# CYP71 (Peptidyl-prolyl cis-trans isomerase CYP71) in Arabidopsis thaliana

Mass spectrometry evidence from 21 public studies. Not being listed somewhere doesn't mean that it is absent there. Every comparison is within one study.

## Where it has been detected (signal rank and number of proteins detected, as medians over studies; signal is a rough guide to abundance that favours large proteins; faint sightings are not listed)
• cell suspension culture — rank 2000 of 4800 (1 study)
• seedling — rank 2700 of 6100 (5 studies, 1000 to 3600)
• root — rank 3000 of 6200 (4 studies, 1700 to 5400)
• mature pollen — rank 2300 of 3700 (1 study)
• seed — rank 3500 of 7800 (1 study)
• cultured cells — rank 3000 of 5100 (2 studies, 1800 to 4100)
• whole plant — rank 3100 of 4900 (3 studies, 2800 to 5300)

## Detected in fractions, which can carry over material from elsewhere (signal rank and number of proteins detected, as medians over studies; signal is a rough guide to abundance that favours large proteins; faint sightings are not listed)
• cell suspension culture, soluble fraction — rank 1100 of 6000 (1 study)

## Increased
• pNHP1 line vs wild type [leaves of 28-day-old Arabidopsis thaliana plants]: quantified only in pNHP1 (n=3)
• pNHP2 line vs wild type [leaves of 28-day-old Arabidopsis thaliana plants]: quantified only in pNHP2 (n=3)
• 24 h white light vs 0 h (etiolated) [whole seedlings of Arabidopsis thaliana Col-0 grown 3 days in the dark]: 1.6x (n=3)

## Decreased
• carbon starvation vs control with carbon, in atg5 knockout [Arabidopsis thaliana plants]: 1.5x (n=4)

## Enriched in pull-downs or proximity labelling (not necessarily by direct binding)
• ACINUS-VENUS-TurboID pull-down vs YFP-TurboID control pull-down [anti-GFP pull-downs from nucleus-enriched extracts of 10-day-old Arabidopsis thaliana seedlings]: quantified only in ACINUS bait (n=3)